## Dnajb9 DnaJ homolog subfamily B member 9, Rattus norvegicus [P97554]

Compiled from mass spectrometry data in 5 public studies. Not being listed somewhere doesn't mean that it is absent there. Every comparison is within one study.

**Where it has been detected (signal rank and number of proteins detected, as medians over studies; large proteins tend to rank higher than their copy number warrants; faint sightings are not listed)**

- neurointermediate lobe of pituitary | #2500 of 7400 (2 studies, 2300 to 2600)
- INS-1E cells | #6400 of 10000 (1 study)

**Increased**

- iE-DAP (24 h) vs untreated, in rat alveolar macrophage NR8383 cells: 1.6× (n=4)

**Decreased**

- 7-day myotubes vs undifferentiated myoblasts, in membrane-enriched fraction of rat L6 myoblast cell line differentiated into myotubes: 1.4× (n=3)